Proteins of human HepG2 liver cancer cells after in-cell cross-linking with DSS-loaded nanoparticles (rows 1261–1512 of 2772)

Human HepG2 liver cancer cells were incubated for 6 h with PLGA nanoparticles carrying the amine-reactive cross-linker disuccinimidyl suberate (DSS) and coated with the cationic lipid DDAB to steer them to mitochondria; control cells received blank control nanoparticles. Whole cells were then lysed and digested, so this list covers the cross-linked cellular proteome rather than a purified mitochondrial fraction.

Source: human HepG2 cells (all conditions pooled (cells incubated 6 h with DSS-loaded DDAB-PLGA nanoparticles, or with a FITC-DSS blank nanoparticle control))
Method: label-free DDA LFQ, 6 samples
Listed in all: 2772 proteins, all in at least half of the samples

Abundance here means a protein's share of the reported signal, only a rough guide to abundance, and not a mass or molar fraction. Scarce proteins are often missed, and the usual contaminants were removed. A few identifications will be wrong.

HSDL2 Hydroxysteroid dehydrogenase-like protein 2	74 ppm
ILK Scaffold protein ILK	74 ppm
SRI Sorcin	73 ppm
CPSF7 Cleavage and polyadenylation specificity factor subunit 7	73 ppm
YWHAH 14-3-3 protein eta	73 ppm
FARSB Phenylalanine--tRNA ligase beta subunit	73 ppm
RPL39P5/RPL39 Putative ribosomal protein eL39-like 5	72 ppm
NUP35 Nucleoporin NUP35	72 ppm
MLEC Malectin	72 ppm
EXOSC3 Exosome complex component RRP40	72 ppm
CYB5A Cytochrome b5	72 ppm
SEH1L Nucleoporin SEH1	72 ppm
PPM1G Protein phosphatase 1G	72 ppm
GNAS Guanine nucleotide-binding protein G(s) subunit alpha isoforms short	72 ppm
PDHX Pyruvate dehydrogenase protein X component, mitochondrial	72 ppm
NDUFA5 NADH dehydrogenase [ubiquinone] 1 alpha subcomplex subunit 5	72 ppm
SPCS3 Signal peptidase complex subunit 3	71 ppm
SCP2 Sterol carrier protein 2	71 ppm
GLO1 Lactoylglutathione lyase	71 ppm
BAG3 BAG family molecular chaperone regulator 3	71 ppm
SON Protein SON	71 ppm
G3BP2 Ras GTPase-activating protein-binding protein 2	71 ppm
FABP5 Fatty acid-binding protein 5	71 ppm
OGFR Opioid growth factor receptor	71 ppm
LAS1L Ribosomal biogenesis protein LAS1L	71 ppm
SEPTIN11 Septin-11	70 ppm
HIBADH 3-hydroxyisobutyrate dehydrogenase, mitochondrial	70 ppm
THEM6 Protein THEM6	70 ppm
SUGT1 Protein SGT1 homolog	70 ppm
SBDS Ribosome maturation protein SBDS	70 ppm
NNMT Nicotinamide N-methyltransferase	70 ppm, detected in 5 of 6
CDC37 Hsp90 co-chaperone Cdc37	70 ppm
AKR1A1 Aldo-keto reductase family 1 member A1	69 ppm
USP7 Ubiquitin carboxyl-terminal hydrolase 7	69 ppm
SOD1 Superoxide dismutase [Cu-Zn]	69 ppm, detected in 5 of 6
AKR1C3 Aldo-keto reductase family 1 member C3	69 ppm
NDUFA10 NADH dehydrogenase [ubiquinone] 1 alpha subcomplex subunit 10, mitochondrial	69 ppm
DDX10 Probable ATP-dependent RNA helicase DDX10	68 ppm
TAF15 TATA-binding protein-associated factor 2N	68 ppm
FNDC3A Fibronectin type-III domain-containing protein 3A	68 ppm
CTBP1 C-terminal-binding protein 1	68 ppm
UGDH UDP-glucose 6-dehydrogenase	68 ppm
GET3 ATPase GET3	68 ppm
NUP37 Nucleoporin Nup37	68 ppm
SCARB1 Scavenger receptor class B member 1	68 ppm
RBM15 RNA-binding protein 15	68 ppm
PRKAR2A cAMP-dependent protein kinase type II-alpha regulatory subunit	68 ppm
PLRG1 Pleiotropic regulator 1	68 ppm
DHCR24 Delta(24)-sterol reductase	68 ppm
DIS3 Exosome complex exonuclease RRP44	68 ppm
CENPV Centromere protein V	68 ppm
ATXN2L Ataxin-2-like protein	68 ppm
MTARC1 Mitochondrial amidoxime-reducing component 1	67 ppm
NHERF2 Na(+)/H(+) exchange regulatory cofactor NHE-RF2	67 ppm
GOLGA2 Golgin subfamily A member 2	67 ppm
SART1 U4/U6.U5 tri-snRNP-associated protein 1	67 ppm
HCCS Holocytochrome c-type synthase	67 ppm
NOL11 Nucleolar protein 11	67 ppm
ANTXR1 Anthrax toxin receptor 1	67 ppm, detected in 5 of 6
UBXN1 UBX domain-containing protein 1	67 ppm
RDX Radixin	67 ppm
NDUFB9 NADH dehydrogenase [ubiquinone] 1 beta subcomplex subunit 9	67 ppm
NELFB Negative elongation factor B	67 ppm
PSMD5 26S proteasome non-ATPase regulatory subunit 5	67 ppm
PRAF2 PRA1 family protein 2	67 ppm
MBOAT7 Membrane-bound acylglycerophosphatidylinositol O-acyltransferase MBOAT7	67 ppm
TFAM Transcription factor A, mitochondrial	67 ppm
TMEM167A Protein kish-A	66 ppm, detected in 5 of 6
QSOX2 Sulfhydryl oxidase 2	66 ppm
CEBPZ CCAAT/enhancer-binding protein zeta	66 ppm
IMP3 U3 small nucleolar ribonucleoprotein protein IMP3	66 ppm
GAR1 H/ACA ribonucleoprotein complex subunit 1	66 ppm
PSPH Phosphoserine phosphatase	66 ppm
GFM1 Elongation factor G, mitochondrial	66 ppm
NT5E 5'-nucleotidase	66 ppm
AHCTF1 Protein ELYS	65 ppm
SRP54 Signal recognition particle subunit SRP54	65 ppm
IFI30 Gamma-interferon-inducible lysosomal thiol reductase	65 ppm
PRSS21 Testisin	65 ppm
TMOD3 Tropomodulin-3	65 ppm
BAG6 Large proline-rich protein BAG6	65 ppm
CAPG Macrophage-capping protein	65 ppm
PFAS Phosphoribosylformylglycinamidine synthase	65 ppm
DHRS7 Dehydrogenase/reductase SDR family member 7	65 ppm
COASY Bifunctional coenzyme A synthase	65 ppm
POP1 Ribonucleases P/MRP protein subunit POP1	64 ppm
M6PR Cation-dependent mannose-6-phosphate receptor	64 ppm
PPFIBP1 Liprin-beta-1	64 ppm
SUMO1 Small ubiquitin-related modifier 1	64 ppm
GNA11 Guanine nucleotide-binding protein subunit alpha-11	64 ppm
ACTR1A Alpha-centractin	64 ppm
TBL1XR1 F-box-like/WD repeat-containing protein TBL1XR1	64 ppm
ATPAF1 ATP synthase mitochondrial F1 complex assembly factor 1	64 ppm, detected in 3 of 6
UBE2M NEDD8-conjugating enzyme Ubc12	64 ppm
GATAD2B Transcriptional repressor p66-beta	64 ppm
NSF Vesicle-fusing ATPase	64 ppm
DNAJC11 DnaJ homolog subfamily C member 11	64 ppm
THOC1 THO complex subunit 1	64 ppm
AP1G1 AP-1 complex subunit gamma-1	64 ppm
PPIH Peptidyl-prolyl cis-trans isomerase H	64 ppm
ETHE1 Persulfide dioxygenase ETHE1, mitochondrial	64 ppm
NAXE NAD(P)H-hydrate epimerase	64 ppm
VPS26A Vacuolar protein sorting-associated protein 26A	64 ppm
SMARCB1 SWI/SNF-related matrix-associated actin-dependent regulator of chromatin subfamily B member 1	63 ppm
CLPP ATP-dependent Clp protease proteolytic subunit, mitochondrial	63 ppm
NARS2 Asparaginyl-tRNA synthetase	63 ppm
DARS2 Aspartate--tRNA ligase, mitochondrial	63 ppm
RO60 RNA-binding protein RO60	63 ppm
SYNE2 Nesprin-2	63 ppm
SRSF11 Serine/arginine-rich splicing factor 11	63 ppm
ZYX Zyxin	63 ppm
PTPRF Receptor-type tyrosine-protein phosphatase F	63 ppm
NDUFA8 NADH dehydrogenase [ubiquinone] 1 alpha subcomplex subunit 8	63 ppm
CSNK2A2 Casein kinase II subunit alpha'	63 ppm
SNX1 Sorting nexin-1	63 ppm
SARS2 Serine--tRNA ligase, mitochondrial	63 ppm
SCCPDH Saccharopine dehydrogenase-like oxidoreductase	63 ppm
MPST 3-mercaptopyruvate sulfurtransferase	63 ppm
CD151 CD151 antigen	62 ppm
RAB8A/RAB8B Ras-related protein Rab-8A	62 ppm
TPP1 Tripeptidyl-peptidase 1	62 ppm
MRE11 Double-strand break repair protein MRE11	62 ppm
DHX30 ATP-dependent RNA helicase DHX30	62 ppm
SIN3A Paired amphipathic helix protein Sin3a	62 ppm
STMN1 Stathmin	62 ppm
PDCD5 Programmed cell death protein 5	62 ppm
RAB31 Ras-related protein Rab-31	62 ppm
AK3 GTP:AMP phosphotransferase AK3, mitochondrial	62 ppm
LYAR Cell growth-regulating nucleolar protein	62 ppm
PTP4A1/PTP4A2 Protein tyrosine phosphatase type IVA 1	62 ppm
PAPSS2 Bifunctional 3'-phosphoadenosine 5'-phosphosulfate synthase 2	61 ppm
TOMM5 Mitochondrial import receptor subunit TOM5 homolog	61 ppm
UFL1 E3 UFM1-protein ligase 1	61 ppm
CSTF2 Cleavage stimulation factor subunit 2	61 ppm
VKORC1 Vitamin K epoxide reductase complex subunit 1	61 ppm, detected in 5 of 6
NUP62 Nuclear pore glycoprotein p62	61 ppm
PPAN Suppressor of SWI4 1 homolog	61 ppm
DTYMK Thymidylate kinase	61 ppm
RBM28 RNA-binding protein 28	61 ppm
TMED1 Transmembrane emp24 domain-containing protein 1	61 ppm
MDN1 Midasin	60 ppm
ACADM Medium-chain specific acyl-CoA dehydrogenase, mitochondrial	60 ppm
NOC4L Nucleolar complex protein 4 homolog	60 ppm
PTPN1 Tyrosine-protein phosphatase non-receptor type 1	60 ppm
POLD1 DNA polymerase delta catalytic subunit	60 ppm
AK4 Adenylate kinase 4, mitochondrial	60 ppm
EXOSC2 Exosome complex component RRP4	60 ppm
SEC24C Protein transport protein Sec24C	60 ppm
PLXNB2 Plexin-B2	60 ppm
CYP51A1 Lanosterol 14-alpha demethylase	60 ppm
COPS2 COP9 signalosome complex subunit 2	59 ppm
PAFAH1B1 Platelet-activating factor acetylhydrolase IB subunit beta	59 ppm
ARPC1B Actin-related protein 2/3 complex subunit 1B	59 ppm
PLAUR Urokinase plasminogen activator surface receptor	59 ppm
SACM1L Phosphatidylinositol-3-phosphatase SAC1	59 ppm
FLII Protein flightless-1 homolog	59 ppm
NUP54 Nucleoporin p54	59 ppm
VAMP8 Vesicle-associated membrane protein 8	59 ppm
DNAJC7 DnaJ homolog subfamily C member 7	59 ppm
KRAS GTPase KRas	59 ppm
TES Testin	59 ppm
UQCRQ Cytochrome b-c1 complex subunit 8	59 ppm
CUL2 Cullin-2	59 ppm
RFC4 Replication factor C subunit 4	59 ppm
SNX3 Sorting nexin-3	58 ppm
RAB18 Ras-related protein Rab-18	58 ppm
NOP14 Nucleolar protein 14	58 ppm
ACSF3 Malonate--CoA ligase ACSF3, mitochondrial	58 ppm, detected in 4 of 6
GLG1 Golgi apparatus protein 1	58 ppm
YTHDF2 YTH domain-containing family protein 2	58 ppm
HPCAL1 Hippocalcin-like protein 1	58 ppm
DAP3 Small ribosomal subunit protein mS29	58 ppm
TPP2 Tripeptidyl-peptidase 2	58 ppm
AP1M1 AP-1 complex subunit mu-1	58 ppm
RAP2C Ras-related protein Rap-2c	58 ppm
INTS7 Integrator complex subunit 7	58 ppm, detected in 4 of 6
GEMIN5 Gem-associated protein 5	57 ppm
TMTC3 Protein O-mannosyl-transferase TMTC3	57 ppm
SF3B6 Splicing factor 3B subunit 6	57 ppm
TM9SF3 Transmembrane 9 superfamily member 3	57 ppm
SERPINB1 Leukocyte elastase inhibitor	57 ppm
DCTN2 Dynactin subunit 2	57 ppm
CTSB Cathepsin B	57 ppm, detected in 4 of 6
NXF1 Nuclear RNA export factor 1	57 ppm
BRD4 Bromodomain-containing protein 4	57 ppm
EIF1/EIF1B Eukaryotic translation initiation factor 1	57 ppm
MANF Mesencephalic astrocyte-derived neurotrophic factor	57 ppm
TBL3 Transducin beta-like protein 3	57 ppm
POLR1C DNA-directed RNA polymerases I and III subunit RPAC1	57 ppm
LTA4H Leukotriene A-4 hydrolase	56 ppm
CRYZ Quinone oxidoreductase	56 ppm
TEX10 Testis-expressed protein 10	56 ppm
LAMC1 Laminin subunit gamma-1	56 ppm
FAM120A Constitutive coactivator of PPAR-gamma-like protein 1	56 ppm
TRNT1 CCA tRNA nucleotidyltransferase 1, mitochondrial	56 ppm
NSUN5/NSUN5P2 28S rRNA (cytosine-C(5))-methyltransferase	56 ppm
MAP7 Ensconsin	56 ppm
ALDH9A1 4-trimethylaminobutyraldehyde dehydrogenase	56 ppm
WDR74 WD repeat-containing protein 74	56 ppm
TOMM20 Mitochondrial import receptor subunit TOM20 homolog	56 ppm, detected in 4 of 6
UTP15 U3 small nucleolar RNA-associated protein 15 homolog	55 ppm
PTMS Parathymosin	55 ppm
B4GALT1 Beta-1,4-galactosyltransferase 1	55 ppm
RBM10 RNA-binding protein 10	55 ppm
HDHD5 Haloacid dehalogenase-like hydrolase domain-containing 5	55 ppm
SMARCE1 SWI/SNF-related matrix-associated actin-dependent regulator of chromatin subfamily E member 1	55 ppm
ARPC5 Actin-related protein 2/3 complex subunit 5	55 ppm, detected in 5 of 6
ACAT2 Acetyl-CoA acetyltransferase, cytosolic	55 ppm
EXOSC9 Exosome complex component RRP45	55 ppm
SUN1 SUN domain-containing protein 1	55 ppm
RBX1 E3 ubiquitin-protein ligase RBX1	55 ppm, detected in 5 of 6
ZRANB2 Zinc finger Ran-binding domain-containing protein 2	55 ppm
NIT2 Omega-amidase NIT2	55 ppm
BYSL Bystin	55 ppm
USP9X/USP9Y Ubiquitin carboxyl-terminal hydrolase 9X	55 ppm
CELF1 CUGBP Elav-like family member 1	55 ppm
LARP1 La-related protein 1	54 ppm
GOT1 Aspartate aminotransferase, cytoplasmic	54 ppm
OAS2 2'-5'-oligoadenylate synthase 2	54 ppm
DHX16 Pre-mRNA-splicing factor ATP-dependent RNA helicase DHX16	54 ppm
PRRC2C Protein PRRC2C	54 ppm
ARF6 ADP-ribosylation factor 6	54 ppm
ATL2 Atlastin-2	54 ppm, detected in 4 of 6
TIMM13 Mitochondrial import inner membrane translocase subunit Tim13	54 ppm
DYNC1LI2 Cytoplasmic dynein 1 light intermediate chain 2	54 ppm
SKIC8 Superkiller complex protein 8	54 ppm
HM13 Signal peptide peptidase	54 ppm
NQO1 NAD(P)H dehydrogenase [quinone] 1	54 ppm
TPBG Trophoblast glycoprotein	54 ppm
CKAP5 Cytoskeleton-associated protein 5	53 ppm
NDUFA2 NADH dehydrogenase [ubiquinone] 1 alpha subcomplex subunit 2	53 ppm
CISD2 CDGSH iron-sulfur domain-containing protein 2	53 ppm
CSTB Cystatin-B	53 ppm
CMPK1 UMP-CMP kinase	53 ppm
CSTF1 Cleavage stimulation factor subunit 1	53 ppm
SF3B4 Splicing factor 3B subunit 4	53 ppm
CLUH Clustered mitochondria protein homolog	53 ppm
TCEA1 Transcription elongation factor A protein 1	53 ppm
CLINT1 Clathrin interactor 1	53 ppm
ARHGDIA Rho GDP-dissociation inhibitor 1	53 ppm
ADRM1 Proteasomal ubiquitin receptor ADRM1	53 ppm
CLPTM1 Putative lipid scramblase CLPTM1	53 ppm
PITRM1 Presequence protease, mitochondrial	53 ppm
OTUB1 Ubiquitin thioesterase OTUB1	53 ppm
H1-1 Histone H1.1	53 ppm
TIMM10 Mitochondrial import inner membrane translocase subunit Tim10	53 ppm
PLAA Phospholipase A-2-activating protein	53 ppm
SAFB2 Scaffold attachment factor B2	52 ppm
WDR46 WD repeat-containing protein 46	52 ppm
AGRN Agrin	52 ppm
HMGB3 High mobility group protein B3	52 ppm
SCRIB Protein scribble homolog	52 ppm